Proteins biotinylated near TTBK2 compared with a GFP control in cultured rat cortical neurons (BioID2)

Cultured rat cortical neurons received a virus expressing tau tubulin kinase 2 (TTBK2) fused to the biotin ligase BioID2, or a GFP control virus, and were then exposed to biotin overnight so that proteins lying close to the bait became biotinylated and could be captured on streptavidin. TTBK2 is a paralog of TTBK1 that is known for its role in starting primary cilium formation at the mother centriole. Mutations in TTBK2 cause spinocerebellar ataxia type 11.

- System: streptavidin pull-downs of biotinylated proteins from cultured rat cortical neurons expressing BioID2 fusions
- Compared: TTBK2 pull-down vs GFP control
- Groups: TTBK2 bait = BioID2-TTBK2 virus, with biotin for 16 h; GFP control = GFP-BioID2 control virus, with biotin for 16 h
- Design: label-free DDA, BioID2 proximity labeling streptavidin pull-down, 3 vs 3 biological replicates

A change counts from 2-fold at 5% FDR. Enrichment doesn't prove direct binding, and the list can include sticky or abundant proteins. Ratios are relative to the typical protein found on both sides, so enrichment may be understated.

Of 444 proteins compared, 36 were enriched.

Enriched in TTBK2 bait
symbol	factor	consistent replicates	q
Ccdc88a	25-fold	3/3	0.0008
Map4	20-fold	3/3	5e-05
Mapre1	19-fold	3/3	5e-05
Nav1	19-fold	3/3	0.0004
Cep170	14-fold	3/3	0.001
Map2	14-fold	3/3	9e-06
Eif4g3	12-fold	3/3	0.0001
Mapt	11-fold	3/3	9e-06
Clasp2	7.5-fold	3/3	0.007
Map1a	6.6-fold	3/3	0.0002
Mapre3	6.5-fold	3/3	0.0001
Map6	5.2-fold	3/3	0.0002
Tjp1	5.2-fold	3/3	0.04
Nap1l4	4.7-fold	3/3	0.0008
Aak1	4.7-fold	3/3	0.01
Eml4	4.7-fold	3/3	0.005
Dclk2	4.1-fold	2/2	0.01
Zc2hc1a	4-fold	3/3	0.007
Map1b	3.7-fold	3/3	0.0002
Ank2	3.1-fold	3/3	0.02
Ppp1r7	2.8-fold	2/2	0.03
Tubb4b	2.6-fold	3/3	0.01
Rsrc1	2.4-fold	3/3	0.03
Top1	2.3-fold	3/3	0.005
Ddx23	2.1-fold	3/3	0.05
Luc7l3	2-fold	3/3	0.006
Ap3d1	2-fold	3/3	0.01

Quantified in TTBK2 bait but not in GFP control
gene name	protein name	replicates detected
Ttbk2	Tau tubulin kinase 2	3/3
Rbsn	Rabenosyn, RAB effector	3/3
Dvl3	Dishevelled segment polarity protein 3	3/3
Dvl1	Segment polarity protein dishevelled homolog DVL-1	3/3
Map7d2	MAP7 domain-containing protein 2	3/3
Ube2o	Ubiquitin-conjugating enzyme E2O	3/3
Dhx29	ATP-dependent RNA helicase DHX29	3/3
Haus6		3/3
Stau2	Double-stranded RNA-binding protein Staufen homolog 2	3/3

TTBK2 itself was detected only in the bait pull-downs. Many of the enriched proteins are microtubule-associated, such as MAP4, MAP2, tau, EB1 and EB3, CLASP2 and NAV1, alongside the centrosomal protein CEP170 and the dynein-linked adaptor girdin (CCDC88A). Because TTBK1 shares this microtubule neighbourhood, many of these proteins are not specific to TTBK2, and proximity labelling does not establish direct binding.